Phosphoproteome of induced mouse embryonic stem cells with analogue-sensitive Erk2 treated with 1-NM-PP1 versus vehicle (rows 1–262 of 1051)

In these mouse embryonic stem cells, Erk1 and endogenous Erk2 are absent and the only Erk1/2 is an engineered Erk2 (Q103A) with an enlarged ATP pocket, which the bulky inhibitor 1-NM-PP1 blocks while normal kinases are largely spared. Cells were pretreated with 1-NM-PP1 or DMSO and then given 4-hydroxytamoxifen for 2 hours to switch on a cRAF-ErT2 fusion and drive MEK–Erk signalling. The comparison isolates phosphorylation that needs Erk2 kinase activity.

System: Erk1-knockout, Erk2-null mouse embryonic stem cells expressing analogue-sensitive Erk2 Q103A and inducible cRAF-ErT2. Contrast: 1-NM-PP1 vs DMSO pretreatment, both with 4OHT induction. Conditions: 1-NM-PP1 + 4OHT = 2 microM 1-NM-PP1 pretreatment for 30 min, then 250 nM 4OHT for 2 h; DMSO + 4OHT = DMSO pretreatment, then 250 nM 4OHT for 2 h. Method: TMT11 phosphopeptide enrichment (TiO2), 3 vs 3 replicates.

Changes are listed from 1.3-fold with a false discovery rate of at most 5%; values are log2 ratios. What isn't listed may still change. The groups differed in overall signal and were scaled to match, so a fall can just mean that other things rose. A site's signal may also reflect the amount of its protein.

Of 15804 phosphorylation sites compared, 167 were higher and 884 lower in “1-NM-PP1 + 4OHT” than in “DMSO + 4OHT”.

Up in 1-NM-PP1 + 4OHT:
Gene	Site	Accession	Description	Log2 ratio	Consistent replicates
Rsf1	S1286	E9PWW9	Remodeling and spacing factor 1	+1.6	3/3
Slain2	S354	Q8CI08	SLAIN motif-containing protein 2	+1.5	3/3
Tex2	T261	Q6ZPJ0	Testis-expressed protein 2	+1.4	3/3
Znf609	S433	Q8BZ47	Zinc finger protein 609	+1.3	3/3
Cdc25a	S287	P48964	M-phase inducer phosphatase 1	+1.3	3/3
Ahnak	S5525	E9Q616	AHNAK nucleoprotein	+1.2	3/3
Mapre2	S218	Q8R001	Microtubule-associated protein RP/EB family member 2	+1.2	3/3
Dab2ip	S978	Q3UHC7	Disabled homolog 2-interacting protein	+1.2	3/3
Mrtfa	S492	Q8K4J6	Myocardin-related transcription factor A	+1.2	3/3
Ranbp2	S2330	Q9ERU9	E3 SUMO-protein ligase RanBP2	+1.1	3/3
Map1b	S1403	P14873	Microtubule-associated protein 1B	+1.1	3/3
Zdhhc5	S593	Q8VDZ4	Palmitoyltransferase ZDHHC5	+1.1	3/3
Cep170	S355	Q6A065	Centrosomal protein of 170 kDa	+1.1	3/3
Sema4b	S821	Q62179	Semaphorin-4B	+1.1	3/3
Cdk13	T1058	Q69ZA1	Cyclin-dependent kinase 13	+1.0	3/3
Bcar3	S312	Q9QZK2	Breast cancer anti-estrogen resistance protein 3 homolog	+1.0	3/3
Ncor1	S1295	Q60974	Nuclear receptor corepressor 1	+1.0	3/3
Ranbp2	T2329	Q9ERU9	E3 SUMO-protein ligase RanBP2	+1.0	3/3
Sall1	S824	Q9ER74	Sal-like protein 1	+1.0	3/3
Deptor	T234	Q570Y9	DEP domain-containing mTOR-interacting protein	+1.0	3/3
Smtnl2	S213	Q8CI12	Smoothelin-like protein 2	+1.0	3/3
Cdk13	T1056	Q69ZA1	Cyclin-dependent kinase 13	+1.0	3/3
Ptpn21	S673	Q62136	Tyrosine-protein phosphatase non-receptor type 21	+1.0	3/3
Ybx3	S52	Q9JKB3	Y-box-binding protein 3	+0.9	3/3
Mapk6	S683 and/or S687	Q61532	Mitogen-activated protein kinase 6	+0.9	3/3
Map1b	S1395	P14873	Microtubule-associated protein 1B	+0.9	3/3
Cobl	S309	Q5NBX1	Protein cordon-bleu	+0.9	3/3
Bahcc1	S2441	Q3UHR0	BAH and coiled-coil domain-containing protein 1	+0.9	3/3
NEO1	T1399	Q92859	Neogenin	+0.9	3/3
Hectd1	S1572	Q69ZR2	E3 ubiquitin-protein ligase HECTD1	+0.9	3/3
Hirip3	S106	Q8BLH7	HIRA-interacting protein 3	+0.9	3/3
Rcc2	S48	Q8BK67	Protein RCC2	+0.9	3/3
Mrtfa	T488	Q8K4J6	Myocardin-related transcription factor A	+0.9	3/3
MRGBP	S191	Q9NV56	MRG/MORF4L-binding protein	+0.9	3/3
Mapt	T653	P10637	Microtubule-associated protein tau	+0.9	3/3
Ubxn6	S36	Q99PL6	UBX domain-containing protein 6	+0.9	3/3
Palm	T141	Q9Z0P4	Paralemmin-1	+0.9	3/3
Ahnak	S5557	E9Q616	AHNAK nucleoprotein	+0.9	3/3
E2f8	S412	Q58FA4	Transcription factor E2F8	+0.8	3/3
Sfr1	S163	Q8BP27	Swi5-dependent recombination DNA repair protein 1 homolog	+0.8	3/3
Rcc2	S49	Q8BK67	Protein RCC2	+0.8	3/3
Cdc25a	S284	P48964	M-phase inducer phosphatase 1	+0.8	3/3
Pcyt1b	S327	Q811Q9	Choline-phosphate cytidylyltransferase B	+0.8	3/3
Slain2	S358	Q8CI08	SLAIN motif-containing protein 2	+0.8	3/3
Slf2	S68	Q6P9P0	SMC5-SMC6 complex localization factor protein 2	+0.8	3/3
VCPIP1	S1000	Q96JH7	Deubiquitinating protein VCPIP1	+0.8	3/3
VCPIP1	S994	Q96JH7	Deubiquitinating protein VCPIP1	+0.8	3/3
PDE4D/PDE4B	S197	Q08499	3',5'-cyclic-AMP phosphodiesterase 4D	+0.8	3/3
Niban1	S580	Q3UW53	Protein Niban 1	+0.8	3/3
DLC1	S933	Q96QB1	Rho GTPase-activating protein 7	+0.8	3/3
Bcl6	S458	P41183	B-cell lymphoma 6 protein homolog	+0.8	3/3
Znf414	S283	Q9DCK4	Zinc finger protein 414	+0.8	3/3
Acin1	S661	Q9JIX8	Apoptotic chromatin condensation inducer in the nucleus	+0.8	3/3
VCPIP1	S998	Q96JH7	Deubiquitinating protein VCPIP1	+0.8	3/3
Dcp1a	S545	Q91YD3	mRNA-decapping enzyme 1A	+0.8	3/3
Eef2k	S77	O08796	Eukaryotic elongation factor 2 kinase	+0.8	3/3
Dst	S7317	Q91ZU6	Dystonin	+0.8	3/3
Eef2k	S76	O08796	Eukaryotic elongation factor 2 kinase	+0.8	3/3
Acin1	S655	Q9JIX8	Apoptotic chromatin condensation inducer in the nucleus	+0.8	3/3
Ccpg1	S191	Q640L3	Cell cycle progression protein 1	+0.8	3/3
Arfgap1	S368	Q9EPJ9	ADP-ribosylation factor GTPase-activating protein 1	+0.8	3/3
Sall1	S835	Q9ER74	Sal-like protein 1	+0.7	3/3
Cep170b	S340	Q80U49	Centrosomal protein of 170 kDa protein B	+0.7	3/3
Agfg1	S167	Q8K2K6	Arf-GAP domain and FG repeat-containing protein 1	+0.7	3/3
Ncoa2	S699	Q61026	Nuclear receptor coactivator 2	+0.7	3/3
Ldlrap1	S201	Q8C142	Low density lipoprotein receptor adapter protein 1	+0.7	3/3
Phf3	T385	B2RQG2	PHD finger protein 3	+0.7	3/3
Tnrc6c	T776	Q3UHC0	Trinucleotide repeat-containing gene 6C protein	+0.7	3/3
Jmjd1c	T322 and/or T324	Q69ZK6	Probable JmjC domain-containing histone demethylation protein 2C	+0.7	3/3
Mga	S2849	A2AWL7	MAX gene-associated protein	+0.7	3/3
Parva	S19	Q9EPC1	Alpha-parvin	+0.7	3/3
Ints1	S1329	Q6P4S8	Integrator complex subunit 1	+0.7	3/3
Map4	S1046	P27546	Microtubule-associated protein 4	+0.7	3/3
C2cd5	T666	Q7TPS5	C2 domain-containing protein 5	+0.7	3/3
Arfgef2	T244	A2A5R2	Brefeldin A-inhibited guanine nucleotide-exchange protein 2	+0.7	3/3
Acaca	S29	Q5SWU9	Acetyl-CoA carboxylase 1	+0.7	3/3
Dtna	S645	Q9D2N4	Dystrobrevin alpha	+0.7	3/3
NEO1	T1404	Q92859	Neogenin	+0.7	3/3
Eps15l1	T251 and/or S253	Q60902	Epidermal growth factor receptor substrate 15-like 1	+0.7	3/3
Plekha7	Y653	Q3UIL6	Pleckstrin homology domain-containing family A member 7	+0.7	3/3
Fbrsl1	T846	E9Q9T0	Fibrosin-like 1	+0.7	3/3
Chd8	T1995	Q09XV5	Chromodomain-helicase-DNA-binding protein 8	+0.7	3/3
EMSY	S213	Q7Z589	BRCA2-interacting transcriptional repressor EMSY	+0.7	3/3
Cenpc	S60	P49452	Centromere protein C	+0.7	3/3
Atxn2	S593	O70305	Ataxin-2	+0.7	3/3
Mtcl1	S610	Q3UHU5	Microtubule cross-linking factor 1	+0.7	3/3
Tns3	Y773	Q5SSZ5	Tensin-3	+0.6	3/3
TRAPPC14	S495	Q8WVR3	Trafficking protein particle complex subunit 14	+0.6	3/3
Tgs1	S431	Q923W1	Trimethylguanosine synthase	+0.6	3/3
Agfg1	S181	Q8K2K6	Arf-GAP domain and FG repeat-containing protein 1	+0.6	3/3
Mybl2	S475	P48972	Myb-related protein B	+0.6	3/3
Deptor	S235	Q570Y9	DEP domain-containing mTOR-interacting protein	+0.6	3/3
Map2k3/Map2k6	S218	O09110	Dual specificity mitogen-activated protein kinase kinase 3	+0.6	3/3
Pym1	S138	Q8CHP5	Partner of Y14 and mago	+0.6	3/3
Erc1	S17	Q99MI1	ELKS/Rab6-interacting/CAST family member 1	+0.6	3/3
Clasp1	S558	Q80TV8	CLIP-associating protein 1	+0.6	3/3
U2surp	S67	Q6NV83	U2 snRNP-associated SURP motif-containing protein	+0.6	3/3
Bclaf1	S229	Q8K019	Bcl-2-associated transcription factor 1	+0.6	3/3
Agfg1	T177	Q8K2K6	Arf-GAP domain and FG repeat-containing protein 1	+0.6	3/3
PTK2	S840	Q05397	Focal adhesion kinase 1	+0.6	3/3
Srrm1	S784	Q52KI8	Serine/arginine repetitive matrix protein 1	+0.6	3/3
Gigyf2	S1276	Q6Y7W8	GRB10-interacting GYF protein 2	+0.6	3/3
Plcb4	S890	Q91UZ1	Phosphoinositide phospholipase C	+0.6	3/3
Sema4b	S816	Q62179	Semaphorin-4B	+0.6	3/3
Srrm2	T1654	Q8BTI8	Serine/arginine repetitive matrix protein 2	+0.6	3/3
Mink1	S746	Q9JM52	Misshapen-like kinase 1	+0.6	3/3
Akap12	S767	Q9WTQ5	A-kinase anchor protein 12	+0.6	3/3
Phf3	S394	B2RQG2	PHD finger protein 3	+0.6	3/3
Cenpc	S517	P49452	Centromere protein C	+0.6	3/3
Arhgap21	S610	Q6DFV3	Rho GTPase-activating protein 21	+0.6	3/3
Peak1	S1203	Q69Z38	Inactive tyrosine-protein kinase PEAK1	+0.6	3/3
Akap1	S104	O08715	A-kinase anchor protein 1, mitochondrial	+0.6	3/3
Cdc42ep4	S116	Q9JM96	Cdc42 effector protein 4	+0.6	3/3
Nrbp1	T232	Q99J45	Nuclear receptor-binding protein	+0.6	3/3
Map1b	S1247	P14873	Microtubule-associated protein 1B	+0.5	3/3
Sh3gl1	S288	Q62419	Endophilin-A2	+0.5	3/3
Peak1	S1206	Q69Z38	Inactive tyrosine-protein kinase PEAK1	+0.5	3/3
Fzr1	S146	Q9R1K5	Fizzy-related protein homolog	+0.5	3/3
Tsc22d4	S123	Q9EQN3	TSC22 domain family protein 4	+0.5	3/3
Atxn2	S712	O70305	Ataxin-2	+0.5	3/3
C2cd5	S661	Q7TPS5	C2 domain-containing protein 5	+0.5	3/3
Dync1li2	S383	Q6PDL0	Cytoplasmic dynein 1 light intermediate chain 2	+0.5	3/3
Ints12	S127	Q9D168	Integrator complex subunit 12	+0.5	3/3
Ralgps2	S308	Q9ERD6	Ras-specific guanine nucleotide-releasing factor RalGPS2	+0.5	3/3
Sall4	Y794 and/or S806	Q8BX22	Sal-like protein 4	+0.5	3/3
Pou2f1	T277	P25425	POU domain, class 2, transcription factor 1	+0.5	3/3
Znf532	S293	Q6NXK2	Zinc finger protein 532	+0.5	3/3
Kctd16	S372	Q5DTY9	BTB/POZ domain-containing protein KCTD16	+0.5	3/3
Ostf1	S214	Q62422	Osteoclast-stimulating factor 1	+0.5	3/3
Hectd1	S1576	Q69ZR2	E3 ubiquitin-protein ligase HECTD1	+0.5	3/3
Tjp2	S205	Q9Z0U1	Tight junction protein 2	+0.5	3/3

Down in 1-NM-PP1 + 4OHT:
Symbol	Site	Protein id	Protein	Log2 ratio	Consistent replicates
Ap3d1	S754 and/or S755 and/or T758	O54774	AP-3 complex subunit delta-1	-3.7	3/3
Ankrd17	S1617	Q99NH0	Ankyrin repeat domain-containing protein 17	-3.3	3/3
Sos1	S1147	Q62245	Son of sevenless homolog 1	-3.0	3/3
Rif1	S1705	Q6PR54	Telomere-associated protein RIF1	-3.0	3/3
Tmod3	S71	Q9JHJ0	Tropomodulin-3	-2.9	3/3
Arid1a	S1927	A2BH40	AT-rich interactive domain-containing protein 1A	-2.8	3/3
Ddi2	S194	A2ADY9	Protein DDI1 homolog 2	-2.8	3/3
SSR1	S281 and/or S284	P43307	Translocon-associated protein subunit alpha	-2.8	3/3
Ythdc2	S1216	B2RR83	3'-5' RNA helicase YTHDC2	-2.7	3/3
Sos1	S1120	Q62245	Son of sevenless homolog 1	-2.7	3/3
Washc2	S1305	Q6PGL7	WASH complex subunit 2	-2.6	3/3
Dtnbp1	S11	Q91WZ8	Dysbindin	-2.6	3/3
Csnk1e	S405 and/or S408	Q9JMK2	Casein kinase I isoform epsilon	-2.5	3/3
Tcea3	T125	P23881	Transcription elongation factor A protein 3	-2.5	3/3
Hdlbp	S645	Q8VDJ3	Vigilin	-2.5	3/3
Fndc3a	S244	Q8BX90	Fibronectin type-III domain-containing protein 3A	-2.5	3/3
Plekha7	T1091	Q3UIL6	Pleckstrin homology domain-containing family A member 7	-2.4	3/3
Sos1	S1153	Q62245	Son of sevenless homolog 1	-2.4	3/3
CCT2	S260	P78371	T-complex protein 1 subunit beta	-2.3	3/3
Csnk1e	T407	Q9JMK2	Casein kinase I isoform epsilon	-2.3	3/3
Skt	S1550	A2AQ25	Sickle tail protein	-2.3	3/3
Prrc2c	S899	Q3TLH4	Protein PRRC2C	-2.2	3/3
Sos1	S1123	Q62245	Son of sevenless homolog 1	-2.2	3/3
Trappc6a	S159	Q78XR0	Trafficking protein particle complex subunit 6A	-2.2	3/3
Washc2	S870	Q6PGL7	WASH complex subunit 2	-2.2	3/3
Shroom3	S756	Q9QXN0	Protein Shroom3	-2.2	3/3
S1pr2	S329	P52592	Sphingosine 1-phosphate receptor 2	-2.2	3/3
Cenpf	S812	E9Q3P4	Centromere protein F	-2.2	3/3
Sos1	S1118	Q62245	Son of sevenless homolog 1	-2.2	3/3
Washc2	S867	Q6PGL7	WASH complex subunit 2	-2.2	3/3
Cdc42ep3	S100	Q9CQC5	Cdc42 effector protein 3	-2.1	3/3
Phip	S1315	Q8VDD9	PH-interacting protein	-2.1	3/3
RPS6	S235	P62753	Small ribosomal subunit protein eS6	-2.1	3/3
FOS	S373	P01100	Protein c-Fos	-2.1	3/3
Rps6ka1	T373	P18653	Ribosomal protein S6 kinase alpha-1	-2.1	3/3
Phf3	S660	B2RQG2	PHD finger protein 3	-2.1	3/3
Plekhg3	S603	Q4VAC9	Pleckstrin homology domain-containing family G member 3	-2.1	3/3
Rif1	S1407	Q6PR54	Telomere-associated protein RIF1	-2.0	3/3
Nisch	T1371	Q80TM9	Nischarin	-2.0	3/3
Wapl	S452	Q65Z40	Wings apart-like protein homolog	-2.0	3/3
Ik	S402	Q9Z1M8	Protein Red	-2.0	3/3
Cnot3	S297	Q8K0V4	CCR4-NOT transcription complex subunit 3	-2.0	3/3
Gtse1	S476	Q8R080	G2 and S phase-expressed protein 1	-2.0	3/3
Rhbdf2	S293	Q80WQ6	Inactive rhomboid protein 2	-2.0	3/3
Shroom3	S755	Q9QXN0	Protein Shroom3	-2.0	3/3
Dennd4c	S1234	A6H8H2	DENN domain-containing protein 4C	-2.0	3/3
SF1	S302	Q15637	Splicing factor 1	-2.0	3/3
Fam193a	S302	Q8CGI1	Protein FAM193A	-2.0	3/3
MAPK1	T185	P28482	Mitogen-activated protein kinase 1	-2.0	3/3
Pex1	S1217	Q5BL07	Peroxisomal ATPase PEX1	-2.0	3/3
Rtn4	S185	Q99P72	Reticulon-4	-2.0	3/3
TXNL4A	S132	P83876	Thioredoxin-like protein 4A	-1.9	3/3
Phf2	S899	Q9WTU0	Lysine-specific demethylase PHF2	-1.9	3/3
Ankrd17	S222	Q99NH0	Ankyrin repeat domain-containing protein 17	-1.9	3/3
Dennd4c	Y1235	A6H8H2	DENN domain-containing protein 4C	-1.9	3/3
Cfl1	S24	P18760	Cofilin-1	-1.9	3/3
Dennd4c	S1221	A6H8H2	DENN domain-containing protein 4C	-1.9	3/3
Slc12a6	S1029	Q924N4	Solute carrier family 12 member 6	-1.9	3/3
Xrcc6	S518	P23475	X-ray repair cross-complementing protein 6	-1.9	3/3
Arvcf	S914	P98203	Splicing regulator ARVCF	-1.9	3/3
Fbxo38	S624	Q8BMI0	F-box only protein 38	-1.9	3/3
Trim24	S1043	Q64127	Transcription intermediary factor 1-alpha	-1.9	3/3
Sf3b2	S327	Q3UJB0	Splicing factor 3B subunit 2	-1.9	3/3
Iws1	T668	Q8C1D8	Protein IWS1 homolog	-1.9	3/3
Hbs1l	S148	Q69ZS7	HBS1-like protein	-1.9	3/3
Map1b	S561	P14873	Microtubule-associated protein 1B	-1.9	3/3
Nup214	S964	Q80U93	Nuclear pore complex protein Nup214	-1.9	3/3
MAPK1	Y187	P28482	Mitogen-activated protein kinase 1	-1.9	3/3
Shq1	S553	Q7TMX5	Protein SHQ1 homolog	-1.9	3/3
Trim24	T1044	Q64127	Transcription intermediary factor 1-alpha	-1.9	3/3
Cc2d1b	S455	Q8BRN9	Coiled-coil and C2 domain-containing protein 1B	-1.9	3/3
Zmynd8	S421	A2A484	Zinc finger, MYND-type containing 8	-1.9	3/3
Zcchc8	S423	Q9CYA6	Zinc finger CCHC domain-containing protein 8	-1.8	3/3
Hps1	S282	O08983	BLOC-3 complex member HPS1	-1.8	3/3
FCHSD1	S425 and/or S430	Q86WN1	F-BAR and double SH3 domains protein 1	-1.8	3/3
Inpp5k	S301	Q8C5L6	Inositol polyphosphate 5-phosphatase K	-1.8	3/3
Peg10	S307	Q7TN75	Retrotransposon-derived protein PEG10	-1.8	3/3
Eif2a	S522	Q8BJW6	Eukaryotic translation initiation factor 2A	-1.8	3/3
Polr2m	S164	Q6P6I6	DNA-directed RNA polymerase II subunit GRINL1A	-1.8	3/3
Mprip	T623	P97434	Myosin phosphatase Rho-interacting protein	-1.8	3/3
Ift88	S744	Q61371	Intraflagellar transport protein 88 homolog	-1.8	3/3
Pfkfb3	S507	A7UAK5	6-phosphofructo-2-kinase/fructose-2, 6-biphosphatase 3 splice variant 2	-1.8	3/3
Dmxl1	S922	Q6PNC0	DmX-like protein 1	-1.8	3/3
Bod1l	S1071	E9Q6J5	Biorientation of chromosomes in cell division protein 1-like 1	-1.8	3/3
Q6PIU9	S115	Q6PIU9	Uncharacterized protein FLJ45252 homolog	-1.8	3/3
Eif4b	S495	Q8BGD9	Eukaryotic translation initiation factor 4B	-1.8	3/3
Dync1li1	T512	Q8R1Q8	Cytoplasmic dynein 1 light intermediate chain 1	-1.8	3/3
Ulk1	S622	O70405	Serine/threonine-protein kinase ULK1	-1.8	3/3
Smarcc1	S318	P97496	SWI/SNF complex subunit SMARCC1	-1.8	3/3
Igf2r	S2471	Q07113	Cation-independent mannose-6-phosphate receptor	-1.8	3/3
Atxn2l	T505	Q7TQH0	Ataxin-2-like protein	-1.8	3/3
Ythdc1	S119	E9Q5K9	YTH domain-containing protein 1	-1.8	3/3
Mphosph8	S400	Q3TYA6	M-phase phosphoprotein 8	-1.7	3/3
Ndc80	S5	Q9D0F1	Kinetochore protein NDC80 homolog	-1.7	3/3
Ybx1/Ybx2/Ybx3	S100	P62960	Y-box-binding protein 1	-1.7	3/3
Mtmr14	S644	Q8VEL2	Phosphatidylinositol-3,5-bisphosphate 3-phosphatase MTMR14	-1.7	3/3
Myh9	T1939	Q8VDD5	Myosin-9	-1.7	3/3
Anp32a/Anp32c	S17	O35381	Acidic leucine-rich nuclear phosphoprotein 32 family member A	-1.7	3/3
Raph1	S858 and/or S861	F2Z3U3	Ras association (RalGDS/AF-6) and pleckstrin homology domains 1	-1.7	3/3
Tgs1	S849	Q923W1	Trimethylguanosine synthase	-1.7	3/3
Hnrnpf	S104	Q9Z2X1	Heterogeneous nuclear ribonucleoprotein F	-1.7	3/3
Syn1	S62	O88935	Synapsin-1	-1.7	3/3
Nup153	S331	E9Q3G8	Nuclear pore complex protein Nup153	-1.7	3/3
Zc3h11a	T744	Q6NZF1	Zinc finger CCCH domain-containing protein 11A	-1.7	3/3
Ncl	T307	P09405	Nucleolin	-1.7	3/3
Phf2	S893	Q9WTU0	Lysine-specific demethylase PHF2	-1.7	3/3
Ugdh	T474	O70475	UDP-glucose 6-dehydrogenase	-1.7	3/3
Shq1	S556	Q7TMX5	Protein SHQ1 homolog	-1.7	3/3
Dmtn	S159	Q9WV69	Dematin	-1.7	3/3
Morc2a	S737	Q69ZX6	ATPase MORC2A	-1.6	3/3
Sipa1l2	S1472	Q80TE4	Signal-induced proliferation-associated 1-like protein 2	-1.6	3/3
Rptor	S719	Q8K4Q0	Regulatory-associated protein of mTOR	-1.6	3/3
Gorasp1	T216 and/or T220	Q91X51	Golgi reassembly-stacking protein 1	-1.6	3/3
Zc3h11a	S743	Q6NZF1	Zinc finger CCCH domain-containing protein 11A	-1.6	3/3
RPS6	S236	P62753	Small ribosomal subunit protein eS6	-1.6	3/3
Afdn	S1795	Q9QZQ1	Afadin	-1.6	3/3
Pex1	S1210	Q5BL07	Peroxisomal ATPase PEX1	-1.6	3/3
Frmd4a	S699	Q8BIE6	FERM domain-containing protein 4A	-1.6	3/3
Zc3h11a	S294	Q6NZF1	Zinc finger CCCH domain-containing protein 11A	-1.6	3/3
Phf23	S398	Q8BSN5	PHD finger protein 23	-1.6	3/3
Arhgap5	S1196 and/or S1203	P97393	Rho GTPase-activating protein 5	-1.6	3/3
Ubl7	S2	Q91W67	Ubiquitin-like protein 7	-1.6	3/3
YME1L1	S220	Q96TA2	ATP-dependent zinc metalloprotease YME1L1	-1.6	3/3
GPS1	S474	Q13098	COP9 signalosome complex subunit 1	-1.6	3/3
Mre11	S674	Q61216	Double-strand break repair protein MRE11	-1.6	3/3
Mvb12a	S161	Q78HU3	Multivesicular body subunit 12A	-1.6	3/3
Afdn	S1719	Q9QZQ1	Afadin	-1.6	3/3
Nab2	S171	Q61127	NGFI-A-binding protein 2	-1.6	3/3
OXR1	T203	Q8N573	Oxidation resistance protein 1	-1.6	3/3
Hook1	S167	Q8BIL5	Protein Hook homolog 1	-1.6	3/3
Rrp1	S489	P56183	Ribosomal RNA processing protein 1 homolog A	-1.6	3/3

1-NM-PP1 lowers many sites that rise on induction, including several Sos1 feedback sites, Tmod3 S71, Ddi2 S194, Arid1a S1927 and Ap3d1. Conversely, sites that fall on induction, such as Rsf1 S1286, Ranbp2 S2330 and Dab2ip S978, are higher with the inhibitor. Analogue-sensitive inhibitors can also act weakly on some wild-type kinases, so a few changes may not be due to Erk2.